Homo sapiens TUBB (Tubulin beta chain) (entries 1 to 252 of 1515)

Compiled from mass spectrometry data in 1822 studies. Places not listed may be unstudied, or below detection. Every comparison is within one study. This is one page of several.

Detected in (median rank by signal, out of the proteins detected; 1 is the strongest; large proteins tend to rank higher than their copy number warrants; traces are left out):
prostate tumor xenograft [#1 of 1500 (1 study)]
Ewing sarcoma xenograft tumors (Homo sapiens with Mus musculus) [#2 of 5600 (1 study)]
iPS cells [#2 of 3400 (5 studies, 2 to 15)]
hESC-derived organoids [#3 of 7200 (1 study)]
IMR-90 cells [#4 of 7500 (1 study)]
Flp-In 293 cells [#5 of 7700 (1 study)]
MOLT-4 cells [#4 of 5600 (2 studies, 2 to 7)]
medulloblastoma tumor [#6 of 8300 (1 study)]
LNCaP-abl cells [#3 of 1900 (1 study)]
acute myeloid leukemia cells [#5 of 4300 (1 study)]
EOL-1 cells [#6 of 5900 (1 study)]
RS4;11 cells [#6 of 5800 (1 study)]
brain parenchyma [#2 of 570 (1 study)]
HEK293 Flp-In cells [#8 of 8400 (1 study)]
LX-2 cells [#8 of 7300 (2 studies, 5 to 10)]
lung microvascular endothelial cells [#6 of 4600 (1 study)]
D283 Med cells [#9 of 9600 (1 study)]
NBL-S cells [#6 of 3900 (1 study)]
iPSC-derived dopaminergic neurons [#9 of 8800 (1 study)]
medulloblastoma [#8 of 7700 (2 studies, 5 to 12)]
OPM-2 cells [#9 of 8100 (1 study)]
HMC3 cells [#9 of 8100 (2 studies, 1 to 17)]
Mono-Mac-6 cells [#8 of 6000 (1 study)]
neural stem cells [#10 of 8400 (2 studies, 3 to 16)]
UT-7 cells [#8 of 5900 (1 study)]
SD-1 cells [#8 of 5700 (1 study)]
iPSC-derived cortical neurons [#8 of 5500 (2 studies, 5 to 11)]
brainstem organoids [#6 of 3000 (1 study)]
iPSC-derived endothelial cells [#9 of 6700 (1 study)]
92-1 cells [#6 of 2900 (1 study)]
olfactory neuroepithelial cells [#6 of 2900 (1 study)]
LP-1 cells [#10 of 8100 (1 study)]
MM6 cells [#9 of 5900 (1 study)]
SET-2 cells [#9 of 5900 (1 study)]
NLF cells [#7 of 3600 (1 study)]
EGI-1 cells [#9 of 5800 (1 study)]
hTERT-BJ-5ta fibroblasts [#6 of 2300 (1 study)]
HGEK-16 gingival keratinocytes [#7 of 3100 (1 study)]
OV81.2 cells [#11 of 7200 (1 study)]
QBI-293 cells [#11 of 7000 (1 study)]
NALM-6 cells [#12 of 8100 (1 study)]
AC16 cells [#11 of 6500 (2 studies, 3 to 19)]
HGEK-16 gingival keratinocytes (Homo sapiens with Aggregatibacter actinomycetemcomitans) [#8 of 3300 (1 study)]
HGEK-16 gingival keratinocytes (Homo sapiens with Aggregatibacter aphrophilus) [#8 of 3300 (1 study)]
endometrial stromal cells [#5 of 1300 (1 study)]
neuroepithelial stem cells [#8 of 3200 (1 study)]
KG-1 cells [#11 of 6000 (1 study)]
SKM-1 cells [#11 of 6000 (1 study)]
OCI-AML5 cells [#11 of 5900 (1 study)]
HCCLM3 cells [#11 of 5800 (1 study)]
HEL92.1.7 cells [#11 of 5800 (1 study)]
UPMM2 cells [#8 of 3000 (1 study)]
Kasumi-1 cells [#10 of 4500 (3 studies, 5 to 290)]
brain organoids (Homo sapiens with Oropouche virus) [#11 of 5200 (1 study)]
NCI-H660 cells [#15 of 9500 (1 study)]
MRC-5 cells (Homo sapiens with Simian adenovirus Y25 with Severe acute respiratory syndrome coronavirus 2) [#12 of 5900 (1 study)]
HGEK-16 gingival keratinocytes (Homo sapiens with Aggregatibacter aphrophilus with Aggregatibacter actinomycetemcomitans) [#9 of 3300 (1 study)]
cardiac microtissue [#9 of 3300 (1 study)]
ME-1 cells [#12 of 5800 (1 study)]
UPMM3 cells [#9 of 3200 (1 study)]
MNT-1 cells [#12 of 5800 (2 studies, 7 to 18)]
MFM223 and MDA-MB-231 cells [#14 of 6900 (1 study)]
KG-1a cells [#13 of 6000 (1 study)]
SIG-M5 cells [#13 of 5800 (1 study)]
cholangiocytes [#15 of 7500 (1 study)]
RD cells (Homo sapiens with Enterovirus A71) [#9 of 2600 (1 study)]
temporal lobe [#11 of 3800 (1 study)]
ML-2 cells [#14 of 5800 (1 study)]
cardiac endothelial cells [#17 of 8400 (1 study)]
Burkitt lymphoma tumor [#13 of 4900 (1 study)]
pancreatic cancer cells [#15 of 6300 (3 studies, 3 to 180)]
SH-SY5Y cells [#16 of 7100 (15 studies, middle half 10 to 36)]
OMM2.5 cells [#11 of 3400 (1 study)]
MOLM-13 cells [#14 of 4800 (4 studies, 10 to 28)]
PLB-985 cells [#15 of 5900 (1 study)]
H441 cells [#17 of 7600 (3 studies, 10 to 56)]
UPMD2 cells [#11 of 3200 (1 study)]
PL-21 cells [#15 of 5700 (1 study)]
OCI-AML2 cells [#14 of 5200 (2 studies, 8 to 21)]
RCC4 cells [#16 of 6300 (1 study)]
BEAS-2B cells [#14 of 5100 (2 studies, 14 to 15)]
low-grade serous ovarian carcinoma cell lines [#15 of 5500 (1 study)]
iPSC-derived neural stem cells [#8 of 1500 (1 study)]
iPSC-derived neural stem cells (Homo sapiens with Dengue virus) [#8 of 1500 (1 study)]
induced neurons [#16 of 5900 (5 studies, 2 to 1300)]
A375R cells [#16 of 5600 (1 study)]
parietal cortex [#13 of 3700 (1 study)]
cortical organoids [#15 of 4800 (5 studies, 6 to 1100)]
adipose-derived stem cells [#12 of 3100 (1 study)]
craniopharyngioma [#13 of 3600 (1 study)]
iPSC-derived astrocytes [#18 of 6800 (3 studies, 5 to 44)]
iPSC-derived midbrain progenitor cells [#18 of 6700 (1 study)]
frontal lobe [#12 of 3000 (1 study)]
Tig120 fibroblasts [#13 of 3500 (1 study)]
BE(2)-C cells [#16 of 5400 (2 studies, 9 to 24)]
mature monocyte-derived dendritic cells (Homo sapiens with human herpesvirus 2) [#14 of 3800 (1 study)]
iPSC-derived cardiomyocyte differentiation culture [#15 of 4400 (1 study)]
SupT1 cells [#11 of 2300 (1 study)]
SW480 and SW620 cells [#14 of 3700 (1 study)]
Merkel cell carcinoma xenograft tumor (Homo sapiens with Mus musculus) [#24 of 11000 (1 study)]
iPSC-derived neural stem cells (Homo sapiens with Zika virus) [#9 of 1500 (1 study)]
K562 cells [#18 of 5900 (23 studies, middle half 9 to 43)]
H1299 cells [#20 of 7300 (3 studies, 12 to 28)]
iPSC-derived skeletal muscle cells [#8 of 1200 (1 study)]
MV4-11 cells [#19 of 6300 (6 studies, 9 to 170)]
blood outgrowth endothelial cells [#22 of 8300 (1 study)]
OCI-Ly1 cells [#22 of 7900 (1 study)]
WaGa cells (Homo sapiens with Merkel cell polyomavirus) [#16 of 4200 (1 study)]
OVCAR-8 cells [#16 of 4100 (2 studies, 11 to 21)]
lung endothelial cells [#23 of 8500 (1 study)]
thymus [#14 of 3100 (1 study)]
Jurkat cells [#20 of 6200 (17 studies, middle half 13 to 45)]
HUVEC [#20 of 6000 (7 studies, 8 to 170)]
occipital cortex [#16 of 3800 (1 study)]
kidney endothelial cells [#24 of 8500 (1 study)]
HMy2.C1R cells [#23 of 7700 (1 study)]
sural nerve [#8 of 920 (1 study)]
gingival fibroblasts (Homo sapiens with Human alphaherpesvirus 1) [#19 of 5200 (1 study)]
UM-UC-3 cells [#17 of 4100 (2 studies, 7 to 27)]
trophectoderm-like cells [#25 of 8600 (1 study)]
HEL cells [#20 of 5500 (1 study)]
monocyte-derived mature dendritic cells (Homo sapiens with Human alphaherpesvirus 1) [#17 of 3900 (1 study)]
bone marrow mesenchymal progenitor cells [#16 of 3500 (1 study)]
bladder cancer cell lines [#19 of 4900 (1 study)]
SU-DIPGXIII cells [#14 of 2600 (1 study)]
CHP-212 cells [#12 of 1900 (1 study)]
BPH1 cells [#11 of 1600 (1 study)]
MUTZ-3 cells [#18 of 4200 (1 study)]
iPSC-derived neurons [#23 of 6800 (6 studies, 9 to 570)]
brain endothelial cells [#26 of 8500 (1 study)]
WM-266-4 cells [#14 of 2500 (1 study)]
liver endothelial cells [#26 of 8400 (1 study)]
imBMEP-A cells [#17 of 3500 (1 study)]
NT2-D1 cells [#20 of 4800 (1 study)]
hematopoietic stem cells [#17 of 3500 (1 study)]
amygdala [#12 of 1700 (1 study)]
intrahepatic cholangiocarcinoma cell lines [#15 of 2700 (1 study)]
22Rv1 cells [#21 of 5100 (9 studies, middle half 11 to 64)]
HAP1 cells [#25 of 7100 (9 studies, middle half 18 to 360)]
SW1990 cells [#25 of 7000 (1 study)]
NCI-H2030 cells [#22 of 5600 (2 studies, 13 to 32)]
BJ fibroblasts [#15 of 2500 (1 study)]
HD-MB03 cells [#20 of 4300 (2 studies, 16 to 24)]
monocyte-derived mature dendritic cells (Homo sapiens with Human alphaherpesvirus 2) [#19 of 3900 (1 study)]
induced pluripotent stem cells [#26 of 7000 (18 studies, middle half 9 to 94)]
colon cancer cells [#24 of 6100 (1 study)]
OSU-CLL cells [#9 of 840 (1 study)]
iPSC-derived midbrain dopaminergic neurons [#26 of 6800 (2 studies, 1 to 51)]
endothelial colony forming cells [#29 of 8300 (1 study)]
OVCAR-3 cells [#28 of 7300 (3 studies, 23 to 38)]
neuroblastoma cells [#13 of 1600 (3 studies, 13 to 380)]
medulla oblongata [#18 of 2900 (1 study)]
cytotrophoblast progenitor cells [#18 of 2900 (1 study)]
KBM-7 cells [#29 of 7500 (1 study)]
MKL-1 cells (Homo sapiens with Merkel cell polyomavirus) [#21 of 3900 (1 study)]
monocyte-derived mature dendritic cells [#21 of 3900 (1 study)]
myotubes [#17 of 2500 (3 studies, 10 to 39)]
SeAx cells [#20 of 3500 (1 study)]
HL-60 cells [#23 of 4600 (6 studies, 4 to 340)]
mature monocyte-derived dendritic cells [#21 of 3800 (1 study)]
glioma stem cells [#29 of 7000 (3 studies, 7 to 150)]
BeWo b30 cells [#22 of 4000 (1 study)]
SK-HEP-1 cells [#21 of 3600 (1 study)]
luminal progenitor cells [#27 of 5800 (1 study)]
Huh7 xenograft tumor (Homo sapiens with Mus musculus) [#24 of 4400 (1 study)]
lung tumor [#25 of 4700 (5 studies, 7 to 110)]
ABC-1 cells [#21 of 3300 (1 study)]
brain [#23 of 3800 (7 studies, 12 to 110)]
BT12 cells [#18 of 2400 (1 study)]
melanoma [#32 of 7300 (3 studies, 25 to 41)]
Mast97 cells [#35 of 8700 (1 study)]
MAST109 cells [#35 of 8700 (1 study)]
1321N1 cells [#39 of 11000 (1 study)]
teratoma [#22 of 3400 (1 study)]
SK-N-BE(2)-C cells [#26 of 4700 (1 study)]
C-33 A cells [#14 of 1400 (1 study)]
transplanted colon organoids [#26 of 4700 (1 study)]
patient-derived tumoroids [#31 of 6600 (1 study)]
A549 cells (Homo sapiens with Human adenovirus C serotype 5) [#29 of 5600 (1 study)]
LPS141 cells [#32 of 6600 (1 study)]
KCNR cells [#37 of 8700 (1 study)]
oral squamous cell carcinoma [#27 of 4600 (1 study)]
C-28/I2 cells [#25 of 3800 (1 study)]
RPE1 cells [#22 of 3000 (6 studies, 11 to 44)]
MDA-MB-415 cells [#26 of 4000 (1 study)]
OCI-AML3 cells [#27 of 4300 (3 studies, 13 to 35)]
KURAMOCHI cells [#30 of 5100 (1 study)]
melanoma tumor [#22 of 2700 (1 study)]
MD55A3 cells [#37 of 7700 (1 study)]
NCI-H838 cells [#24 of 3100 (1 study)]
TIG-3 cells [#35 of 6700 (1 study)]
cortical neurons [#20 of 2200 (1 study)]
cardiac organoids [#30 of 5000 (2 studies, 24 to 37)]
SNU-475 cells [#14 of 1000 (1 study)]
skin tumor [#26 of 3500 (2 studies, 19 to 33)]
dental pulp stem cells [#29 of 4400 (1 study)]
IMR-32 cells [#25 of 3200 (1 study)]
PSN1 cells [#42 of 8900 (1 study)]
H4 cells [#32 of 5100 (1 study)]
cerebral organoids [#35 of 6100 (7 studies, 4 to 70)]
Flp-In T-REx 293 cells [#41 of 8300 (1 study)]
AML cells [#33 of 5400 (2 studies, 14 to 52)]
diffuse intrinsic pontine glioma cells [#23 of 2600 (1 study)]
CaOV3 cells [#32 of 5000 (1 study)]
Huh1 cells [#35 of 5900 (2 studies, 15 to 55)]
ES-2 cells [#32 of 4800 (1 study)]
endometrium [#29 of 4000 (1 study)]
intestinal organoids [#16 of 1200 (2 studies, 8 to 24)]
coronary artery smooth muscle cells [#28 of 3600 (2 studies, 11 to 45)]
A2780 cells [#40 of 7300 (3 studies, 20 to 41)]
kidney organoids [#29 of 3800 (2 studies, 7 to 51)]
KGN cells [#30 of 4100 (3 studies, 19 to 70)]
MSTO-211H spheroids [#9 of 360 (1 study)]
mature monocyte-derived dendritic cells (Homo sapiens with human herpesvirus 1) [#29 of 3800 (1 study)]
neural progenitor cells [#32 of 4700 (4 studies, 6 to 170)]
RPMI-8226 cells [#33 of 4900 (3 studies, 33 to 290)]
MM.1S cells [#36 of 5600 (6 studies, 8 to 1300)]
hTERT RPE-1 cells [#40 of 7100 (3 studies, 5 to 240)]
SW1463 cells [#44 of 8600 (1 study)]
Ramos cells [#32 of 4500 (5 studies, 13 to 39)]
metastatic pancreatic ductal adenocarcinoma tumor [#40 of 7000 (1 study)]
SK-MEL-239 cells [#33 of 4700 (1 study)]
AGS cells [#35 of 5300 (3 studies, 30 to 39)]
JHOC-5 cells [#40 of 6900 (2 studies, 29 to 51)]
IGROV1 cells [#35 of 5200 (1 study)]
bone marrow stromal cells [#26 of 2800 (2 studies, 18 to 34)]
143B cells [#33 of 4500 (1 study)]
A431 cells [#38 of 6200 (4 studies, 23 to 410)]
thyroid gland [#31 of 4000 (3 studies, 13 to 75)]
H4 neuroglioma cells [#29 of 3500 (1 study)]
HT-1080 cells [#35 of 5000 (5 studies, 17 to 980)]
SiHa cells [#19 of 1400 (1 study)]
SK-OV-3 cells [#35 of 4800 (3 studies, 28 to 76)]
brain capillary [#10 of 390 (1 study)]
pleura [#38 of 5500 (1 study)]
ovarian carcinoma [#34 of 4400 (1 study)]
skeletal muscle myotubes [#30 of 3400 (2 studies, 13 to 47)]
PC-3 cells [#37 of 5200 (9 studies, middle half 32 to 44)]
A549 cells (Homo sapiens with Influenza A virus) [#48 of 8600 (3 studies, 42 to 420)]
PANC-1 cells [#32 of 3800 (8 studies, middle half 23 to 46)]
colon goblet cells [#43 of 6800 (1 study)]
HFF-1 cells [#36 of 4700 (4 studies, 12 to 69)]
bone marrow stromal stem cells [#32 of 3700 (1 study)]
A1847 cells [#35 of 4400 (1 study)]
skeletal muscle organoids [#16 of 920 (1 study)]
choroid plexus organoids [#42 of 6300 (1 study)]
LNCaP cells [#38 of 5000 (8 studies, middle half 17 to 70)]
LGG275 astrocytoma cells [#39 of 5300 (1 study)]
coronary artery endothelial cells [#34 of 3900 (4 studies, 9 to 62)]
lentoid bodies [#50 of 8700 (1 study)]
HFF cells infected with parasites (Toxoplasma gondii with Homo sapiens) [#34 of 4000 (1 study)]
skin fibroblasts [#34 of 3900 (10 studies, middle half 15 to 76)]